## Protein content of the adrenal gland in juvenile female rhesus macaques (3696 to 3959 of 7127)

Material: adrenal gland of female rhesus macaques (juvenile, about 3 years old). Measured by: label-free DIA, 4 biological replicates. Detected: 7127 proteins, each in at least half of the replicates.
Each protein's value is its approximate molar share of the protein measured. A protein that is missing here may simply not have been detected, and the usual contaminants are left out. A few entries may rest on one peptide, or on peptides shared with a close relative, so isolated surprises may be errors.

- Lectin, mannose binding 2 like (LMAN2L) [F7D7Z6] | 11 ppm
- Dual specificity mitogen-activated protein kinase kinase 4 (MAP2K4) [A0A1D5QAU9] | 11 ppm
- Cadherin-2 (CDH2) [F6WI86] | 11 ppm
- TBC1 domain family member 15 (TBC1D15) [A0A1D5QL52] | 11 ppm
- THO complex subunit 2 (THOC2) [A0A1D5RAR1] | 11 ppm
- E3 ubiquitin-protein ligase HECTD3 (HECTD3) [F7HR90] | 11 ppm
- Endonuclease domain containing 1 (ENDOD1) [F7AJA1] | 11 ppm
- Zinc finger protein 324A (ZNF324) [I2CVL2] | 11 ppm
- F7CRC2 | 11 ppm
- CWF19-like protein 1 (CWF19L1) [I2CXA9] | 11 ppm
- Cathepsin F (CTSF) [F7HER0] | 11 ppm
- DNA repair protein XRCC4 (EGK_16655) [G7MV75] | 11 ppm
- F-box only protein 3 (FBXO3) [A0A1D5QSZ2] | 11 ppm
- Ubiquinol-cytochrome-c reductase complex assembly factor 3 (UQCC3) [F6SE25] | 11 ppm
- Splicing factor 3B subunit 5 (SF3B5) [F6X220] | 11 ppm
- Unconventional myosin-Ib (MYO1B) [A0A1D5RKX1] | 11 ppm
- Mitotic spindle organizing protein 2B (MZT2B) [F7FMB4] | 11 ppm
- Peroxisomal N(1)-acetyl-spermine/spermidine oxidase (PAOX) [F7HGP3] | 11 ppm
- U3 small nucleolar RNA-interacting protein 2 (RRP9) [F6PY48] | 11 ppm
- small monomeric GTPase (NRAS) [A0A1D5QQS3] | 11 ppm
- RNA helicase (MOV10) [F6R5B1] | 11 ppm
- A0A1D5QPV3 | 11 ppm
- Synembryn (RIC8A) [H9FY50] | 11 ppm
- BRISC and BRCA1-A complex member 2 (BABAM2) [F7BAE7] | 11 ppm
- CLIP-associating protein 1 (CLASP2) [A0A1D5QPZ1] | 11 ppm
- F7HRG6 | 11 ppm
- Arf-GAP domain and FG repeat-containing protein 1 (AGFG1) [A0A1D5Q2I2] | 11 ppm
- Protein odr-4 homolog (ODR4) [F7EE90] | 11 ppm
- Peptidyl-prolyl cis-trans isomerase (PIN1) [I2CYP4] | 11 ppm
- WW domain-binding protein 11 (WBP11) [F6S9X4] | 11 ppm
- PDZ domain-containing protein 11 (PDZD11) [G7NRU3] | 11 ppm
- Inner nuclear membrane protein Man1 (LEMD3) [H9FS87] | 11 ppm
- glucosylceramide beta-1,4-galactosyltransferase (B4GALT5) [F6UWL7] | 11 ppm
- Phosphopantothenoylcysteine decarboxylase (PPCDC) [G7MYC9] | 11 ppm
- Arachidonate--CoA ligase (SLC27A4) [G7NFS5] | 11 ppm
- Small G protein signaling modulator 2 (SGSM2) [A0A1D5QE25] | 11 ppm
- Vacuole membrane protein 1 (VMP1) [H9G097] | 11 ppm
- Acyl-CoA (8-3)-desaturase (FADS1) [F6TDF1] | 11 ppm
- DNA-directed RNA polymerase subunit (POLR2A) [A0A1D5RJ13] | 11 ppm
- F7CNH3 | 11 ppm
- Small VCP interacting protein (SVIP) [H9ENV2] | 11 ppm
- Monocyte differentiation antigen CD14 (CD14) [B3Y6B8] | 11 ppm
- Cyclin-dependent kinase 4 (CDK4) [I0FIZ0] | 11 ppm
- Nucleolar and coiled-body phosphoprotein 1 (NOLC1) [A0A1D5R0X1] | 11 ppm
- Vacuolar fusion protein CCZ1 homolog-like (C7orf28B) [H9FVN6] | 11 ppm
- ADP ribosylation factor interacting protein 1 (ARFIP1) [F6X0L5] | 11 ppm
- ER membrane protein complex subunit 4 (EMC4) [F7EP33] | 11 ppm
- SUN domain-containing protein 1 isoform a (SUN1) [I2CYJ3] | 11 ppm
- Pro-apoptotic WT1 regulator (PAWR) [F6WI71] | 11 ppm
- Sarcospan (SSPN) [A0A1D5R6U4] | 11 ppm
- Striatin-3 (STRN3) [F7C5N3] | 11 ppm
- RNA polymerase-associated protein RTF1 homolog (RTF1) [F6SCU9] | 11 ppm
- TBC1 domain family member 5 (TBC1D5) [G7MJW9] | 11 ppm
- 28S ribosomal protein S14, mitochondrial (MRPS14) [F7GV86] | 11 ppm
- Anaphase-promoting complex subunit 7 (ANAPC7) [G7N5G4] | 11 ppm
- Zinc finger protein ZPR1 (ZPR1) [F6WX57] | 11 ppm
- Nuclear receptor subfamily 2 group F member 2 (NR2F2) [A0A1D5Q708] | 11 ppm
- Amyloid-beta precursor protein (APP) [F7ELT1] | 11 ppm
- F7AA05 | 11 ppm
- SH3 domain containing kinase binding protein 1 (SH3KBP1) [A0A1D5QGU8] | 11 ppm
- Spartin (SPART) [F6YG32] | 11 ppm
- J domain-containing protein (EGK_19744) [G7N273] | 11 ppm
- Large ribosomal subunit protein uL10m (MRPL10) [F7DIB5] | 11 ppm
- Mitochondrial carrier homolog 2 (MTCH2) [A0A1D5RG12] | 11 ppm
- Protein delta homolog 1 (DLK1) [F7GDI5] | 11 ppm
- F7FF32 | 11 ppm
- F7FVD5 | 11 ppm
- VPS35 endosomal protein-sorting factor-like (VPS35L) [A0A1D5QJC8] | 11 ppm
- Syntaxin-17 (STX17) [F6VSJ7] | 11 ppm
- NDUFA4 mitochondrial complex associated like 2 (NDUFA4L2) [F7H7R8] | 11 ppm
- Leucine-rich repeat flightless-interacting protein 2 (LRRFIP2) [A0A1D5R5D4] | 11 ppm
- 5'-AMP-activated protein kinase subunit gamma-1 (PRKAG1) [A0A1D5QVK6] | 11 ppm
- 2-hydroxyacyl-CoA lyase 1 (HACL1) [A0A1D5R682] | 11 ppm
- Vacuolar protein sorting-associated protein 26C (VPS26C) [G7MMS9] | 11 ppm
- Vasodilator-stimulated phosphoprotein (EGK_10759) [G7NMY2] | 11 ppm
- Lactadherin isoform a (MFGE8) [G7MYS0] | 11 ppm
- Quinone oxidoreductase-like protein 1 (CRYZL1) [H9G2N8] | 11 ppm
- Transferrin receptor protein 1 (TFRC) [F6UX47] | 11 ppm
- Paralemmin-1 (PALM) [A0A1D5Q535] | 11 ppm
- Nardilysin (NRDC) [G7MGZ7] | 11 ppm
- Adipose-secreted signaling protein (ADISSP) [F7HNY8] | 11 ppm
- SEA domain-containing protein (A0A1D5Q9Z2) | 11 ppm
- Alkylglycerone-phosphate synthase (AGPS) [F6TGL3] | 11 ppm
- Beta-1,4-galactosyltransferase (B4GALT1) [F6WPI5] | 11 ppm
- StAR-related lipid transfer protein 13 (STARD13) [F6YEM9] | 11 ppm
- Menin (EGK_06042) [G7NCH5] | 11 ppm
- Chloride intracellular channel protein 2 (CLIC2) [F6YUR9] | 11 ppm
- Ubiquinol-cytochrome c reductase complex assembly factor 1 (UQCC1) [F7D3D8] | 11 ppm
- F7G3M3 | 11 ppm
- Folate hydrolase 1 (FOLH1B) [F7F9Y2] | 11 ppm
- Nuclear receptor coactivator 5 (NCOA5) [F7FXV9] | 11 ppm
- Hsp70-binding protein 1 (HSPBP1) [F7H7X0] | 11 ppm
- Ankyrin repeat domain-containing protein 13A (ANKRD13A) [G7N5G0] | 11 ppm
- Angiogenin (RAA1) [F7GKW9] | 11 ppm
- Dedicator of cytokinesis 2 (DOCK2) [F7HH92] | 11 ppm
- Protein FMC1 homolog (C7orf55) [F7H3V6] | 11 ppm
- Protein S100 (S100A9) [F7F8G8] | 11 ppm
- Extracellular matrix protein 1 (ECM1) [F7H532] | 11 ppm
- Unconventional myosin-XVIIIa (MYO18A) [A0A1D5QF42] | 11 ppm
- Ral GTPase-activating protein subunit beta (RALGAPB) [A0A1D5QJA8] | 11 ppm
- Partner of NOB1 homolog (PNO1) [F7HKB6] | 11 ppm
- F7DGV0 | 11 ppm
- PDZ and LIM domain protein 4 (PDLIM4) [F7H1G7] | 11 ppm
- A0A1D5QFW4 | 11 ppm
- Neurotrypsin (PRSS12) [F7DZF6] | 11 ppm
- Glutaminyl-peptide cyclotransferase-like protein (QPCTL) [F7E1J2] | 11 ppm
- Dol-P-Man:Man(5)GlcNAc(2)-PP-Dol alpha-1,3-mannosyltransferase (ALG3) [A0A1D5QZL3] | 11 ppm
- Serine/threonine-protein kinase mTOR (EGK_00225) [G7MGU8] | 11 ppm
- WD repeat-containing protein 13 (WDR13) [F6S8M5] | 11 ppm
- Superkiller complex protein 3 (SKIC3) [F7DAC0] | 11 ppm
- N-terminal amino-acid N(alpha)-acetyltransferase NatA (NAA10) [F7GKG6] | 11 ppm
- Catechol O-methyltransferase domain-containing protein 1 (EGK_19708) [G7N240] | 11 ppm
- Ubiquitin-like modifier-activating enzyme ATG7 (ATG7) [F7ESQ7] | 11 ppm
- Oxysterol-binding protein (OSBPL11) [F7H2Z4] | 11 ppm
- Large ribosomal subunit protein bL27m (A0A1D5R394) | 11 ppm
- Uridine-cytidine kinase (UCKL1) [H9FWB5] | 11 ppm
- Luc7-like protein (LUC7L3) [A0A1D5R0D5] | 11 ppm
- DNL-type zinc finger (DNLZ) [F7DSH9] | 11 ppm
- Cadherin 5 (CDH5) [F7DX07] | 11 ppm
- Podocalyxin (PODXL) [F7HPD4] | 11 ppm
- 18S rRNA (pseudouridine(1248)-N1)-methyltransferase (EMG1) [F6SII9] | 11 ppm
- U4/U6.U5 tri-snRNP-associated 110 kDa protein (EGK_05987) [G7NC75] | 11 ppm
- Immunglobulin light chain variable region (A0A0H4LVF2) | 11 ppm
- Ras-related protein Rap-2 (RAP2A) [F7GCR4] | 11 ppm
- A0A1D5QUE9 | 11 ppm
- Transmembrane protein 201 (TMEM201) [I2CWL5] | 11 ppm
- Alpha-L-iduronidase (IDUA) [H9FER1] | 11 ppm
- UDP-N-acetylglucosamine--dolichyl-phosphate N-acetylglucosaminephosphotransferase (DPAGT1) [F6TXM3] | 11 ppm
- Mitochondrial fission factor (MFF) [F6SVE6] | 11 ppm
- A0A1D5QJG0 | 11 ppm
- Zinc finger MIZ-type containing 1 (ZMIZ1) [F7F603] | 11 ppm
- Sorting nexin-17 (SNX17) [A0A1D5QIM9] | 11 ppm
- Tumor endothelial marker 7 (EGK_08438) [G7NH42] | 11 ppm
- A0A1D5QK71 | 10 ppm
- EGF domain-specific O-linked N-acetylglucosamine transferase (EOGT) [F7FWV8] | 10 ppm
- A0A1D5QZC0 | 10 ppm
- Pumilio homolog 1 (PUM1) [F7GNR6] | 10 ppm
- Filamin-binding LIM protein 1 (FBLIM1) [F7FNP3] | 10 ppm
- A0A1D5RAA7 | 10 ppm
- Tetratricopeptide repeat protein 1 (TTC1) [F7AF32] | 10 ppm
- Dedicator of cytokinesis 5 (DOCK5) [F7H599] | 10 ppm
- Glucosamine-6-phosphate isomerase (GNPDA2) [H9ENJ8] | 10 ppm
- 5'-3' exoribonuclease (XRN2) [H9FRE3] | 10 ppm
- HD domain containing 2 (HDDC2) [F6Q5W6] | 10 ppm
- Voltage-gated hydrogen channel 1 (HVCN1) [A0A1D5RHL6] | 10 ppm
- A0A1D5Q4C8 | 10 ppm
- Complement C1q subcomponent subunit A (ADIC) [A0A3B0INW9] | 10 ppm
- Protein phosphatase 6 regulatory subunit 3 (PPP6R3) [A0A1D5QT84] | 10 ppm
- Serine/threonine-protein phosphatase (PPP4C) [F6SRT0] | 10 ppm
- Large ribosomal subunit protein uL30m (EGK_05604) [G7NAR3] | 10 ppm
- A0A1D5Q2V1 | 10 ppm
- Protein arginine methyltransferase NDUFAF7 (NDUFAF7) [F7GTQ9] | 10 ppm
- A0A1D5QLH9 | 10 ppm
- WD repeat-containing protein 48 (WDR48) [F6TZN2] | 10 ppm
- Nondiscriminating glutamyl-tRNA synthetase EARS2, mitochondrial (EARS2) [F6R4X7] | 10 ppm
- Transportin-3 (TNPO3) [A0A1D5Q969] | 10 ppm
- Ig-like domain-containing protein (A0A1D5QWN5) | 10 ppm
- DCN1-like protein (DCUN1D1) [A0A1D5R3Q5] | 10 ppm
- Nuclear factor 1 (NFIB) [F6PST0] | 10 ppm
- Protein FRG1 (FRG1) [F7E851] | 10 ppm
- Huntingtin (HTT) [F6VQZ3] | 10 ppm
- Negative elongation factor A (NELFA) [H9FZF2] | 10 ppm
- F7H2U3 | 10 ppm
- E3 ubiquitin-protein ligase ARIH1 (ARIH1) [H9FAM0] | 10 ppm
- PNMA family member 1 (PNMA1) [F7CEG4] | 10 ppm
- Histone-lysine N-methyltransferase SMYD3 (SMYD3) [H9ETM0] | 10 ppm
- A0A1D5QQI5 | 10 ppm
- F7HS50 | 10 ppm
- Wnt ligand secretion mediator (WLS) [F6W7D4] | 10 ppm
- Neuferricin (CYB5D2) [F6QZ82] | 10 ppm
- A0A1D5RC33 | 10 ppm
- Cocaine- and amphetamine-regulated transcript protein (CARTPT) [F6WIA0] | 10 ppm
- exodeoxyribonuclease III (TREX1) [A0A1D5QH68] | 10 ppm
- Neutral cholesterol ester hydrolase 1 (NCEH1) [F6PMM4] | 10 ppm
- FAST kinase domains 2 (FASTKD2) [F7F3Y0] | 10 ppm
- Alpha-mannosidase (MAN2B2) [F7GM36] | 10 ppm
- F6W6K7 | 10 ppm
- A0A1D5QSP4 | 10 ppm
- histone acetyltransferase (EP300) [A0A1D5QCQ3] | 10 ppm
- PHD finger protein 23 (PHF23) [F7D0J7] | 10 ppm
- Caspase-1 (LOC706971) [A0A1D5QEN6] | 10 ppm
- Poly [ADP-ribose] polymerase (PARP10) [G7N0A2] | 10 ppm
- Heat shock 70 kDa protein 14 (HSPA14) [F7GYX0] | 10 ppm
- Scavenger receptor cysteine-rich type 1 protein M130 (CD163) [A0A1D5Q5F6] | 10 ppm
- Protein argonaute-2 (AGO2) [A0A1D5Q8I3] | 10 ppm
- non-specific serine/threonine protein kinase (PAK4) [A0A1D5QPF3] | 10 ppm
- Ig-like domain-containing protein (H9H523) | 10 ppm
- A0A1D5Q5X1 | 10 ppm
- MAGE family member D2 (MAGED2) [F7E9N0] | 10 ppm
- Histone-lysine N-methyltransferase SETD7 (SETD7) [A0A1D5R2S6] | 10 ppm
- Trafficking protein particle complex subunit 13 (TRAPPC13) [F6WE11] | 10 ppm
- ER membrane protein complex subunit 9 (EMC9) [F7FF56] | 10 ppm
- Complex 1 LYR protein domain-containing protein (EGK_03470) [F7A7R3] | 10 ppm
- Acyl-CoA-binding domain-containing protein 5 (ACBD5) [F7FYT7] | 10 ppm
- Mitochondrial peptide methionine sulfoxide reductase (EGK_18699) [G7N0I9] | 10 ppm
- Cleavage stimulation factor subunit 1 (CSTF1) [G7N4H3] | 10 ppm
- Protein VAC14 homolog (VAC14) [F6RXT2] | 10 ppm
- F7GVL8 | 10 ppm
- WD repeat-containing protein 7 (WDR7) [G7NKR6] | 10 ppm
- A0A1D5Q8Z2 | 10 ppm
- Histone H4 (HIST1H4H) [H9FCA9] | 10 ppm
- COMM domain-containing protein 6 (COMMD6) [F7GXX0] | 10 ppm
- Nuclear respiratory factor 1 (NRF1) [A0A1D5QDT6] | 10 ppm
- Proteasome subunit beta (PSMB8) [F7GFK7] | 10 ppm
- Rab GTPase-activating protein 1 (RABGAP1) [G7NFU3] | 10 ppm
- Golgi phosphoprotein 3 (GOLPH3) [H9EPH9] | 10 ppm
- Copper transport protein (SLC31A1) [F6USX2] | 10 ppm
- Mitochondrial adenyl nucleotide antiporter SLC25A23 (SLC25A23) [F6WKD1] | 10 ppm
- Kinesin-like protein (KIF2A) [F6X5C6] | 10 ppm
- DBIRD complex subunit ZNF326 (EGK_00954) [G7MHV9] | 10 ppm
- A0A1D5RFP2 | 10 ppm
- U4/U6 small nuclear ribonucleoprotein Prp3 (EGK_01226) [G7MDH4] | 10 ppm
- Lipid scramblase CLPTM1L (CLPTM1L) [F7CT38] | 10 ppm
- pre-mRNA 3' end processing protein WDR33 (WDR33) [F6SBK9] | 10 ppm
- UPF0160 protein MYG1, mitochondrial (EGK_03707) [G7N745] | 10 ppm
- Maleylacetoacetate isomerase (EGK_18415) [G7MYW4] | 10 ppm
- Gamma-synuclein (SNCG) [G7N202] | 10 ppm
- Protein rogdi homolog (ROGDI) [F7EM13] | 10 ppm
- A0A1D5QE57 | 10 ppm
- NADH-ubiquinone oxidoreductase chain 4 (ND4) [A0A088CEA3] | 10 ppm
- Procollagen C-endopeptidase enhancer 1 (PCOLCE) [A0A1D5QS54] | 10 ppm
- F6VAQ6 | 10 ppm
- A0A1D5QUA2 | 10 ppm
- Complement C5 (C5) [F7GHV1] | 10 ppm
- Leucine rich repeat containing 20 (LRRC20) [F7F6U7] | 10 ppm
- Disintegrin and metalloproteinase domain-containing protein 10 (EGK_17531) [G7MXJ7] | 10 ppm
- Cell cycle regulator Mat89Bb homolog (INTS13) [H9FX01] | 10 ppm
- Methionine aminopeptidase (METAP1) [F7GMH6] | 10 ppm
- Ubiquinone biosynthesis protein COQ4 homolog, mitochondrial (COQ4) [H9Z9L5] | 10 ppm
- Regulator of solute carriers 1 (LOC695047) [A0A1D5QLY4] | 10 ppm
- A0A1D5R1H3 | 10 ppm
- KN motif and ankyrin repeat domains 3 (KANK3) [F7AAA5] | 10 ppm
- Synapsin-2 (SYN2) [F6TA37] | 10 ppm
- F6TP61 | 10 ppm
- U4/U6 small nuclear ribonucleoprotein Prp4 (PRPF4) [F6TT47] | 9.9 ppm
- Elongator complex protein 2 (ELP2) [H9ZAT1] | 9.9 ppm
- Ig-like domain-containing protein (EGK_18630) [G7MWW4] | 9.9 ppm
- Sarcolemmal membrane-associated protein (SLMAP) [F6S6M2] | 9.9 ppm
- Activating signal cointegrator 1 (TRIP4) [F6YS99] | 9.9 ppm
- E3 ubiquitin protein ligase (RNF20) [F6VU61] | 9.9 ppm
- Anoctamin (ANO10) [F6SHV4] | 9.9 ppm
- F6VRH8 | 9.9 ppm
- Galactocerebrosidase (EGK_18439) [G7MYY2] | 9.9 ppm
- GTPase IMAP family member 8 (GIMAP8) [F7FRE9] | 9.9 ppm
- Immunglobulin light chain variable region (A0A0H4LDU5) | 9.9 ppm
- Iron-sulfur cluster transfer protein NUBPL (NUBPL) [A0A1D5R8A7] | 9.9 ppm
- IRG-type G domain-containing protein (EGK_10696) [G7NM81] | 9.9 ppm
- E3 ubiquitin-protein ligase RNF181 (RNF181) [F7DVR9] | 9.9 ppm
- F7AGN0 | 9.9 ppm
- Nucleoporin 133 (NUP133) [F6SAY2] | 9.9 ppm
- Aminopeptidase (ANPEP) [F6VKN1] | 9.9 ppm
- REST corepressor 3 (RCOR3) [A0A1D5R2W6] | 9.9 ppm
- Obscurin-like protein 1 (OBSL1) [A0A1D5RGA1] | 9.9 ppm
- Hemoglobin subunit gamma (HBG) [P68077] | 9.8 ppm
- Ras GTPase-activating protein 1 (RASA1) [A0A1D5QSU8] | 9.8 ppm
- Receptor protein-tyrosine kinase (EGFR) [A0A1D5QLH2] | 9.8 ppm
- Death domain-associated protein 6 (DAXX) [F6ZLZ0] | 9.8 ppm
- Mitochondrial outer membrane protein SLC25A46 (SLC25A46) [I0FL96] | 9.8 ppm
- F7B5X0 | 9.8 ppm
- Phosphatidylinositol-3,5-bisphosphate 3-phosphatase MTMR2 (MTMR2) [F6W5A0] | 9.8 ppm
- Metastasis associated 1 family member 2 (MTA2) [I0FWD5] | 9.8 ppm
- Alpha-1 type II collagen (EGK_03571) [G7N6T3] | 9.8 ppm
- Basement membrane-specific heparan sulfate proteoglycan core protein (HSPG2) [A0A1D5Q2W3] | 9.8 ppm
- Vacuolar protein sorting-associated protein 52 homolog (VPS52) [F7H853] | 9.8 ppm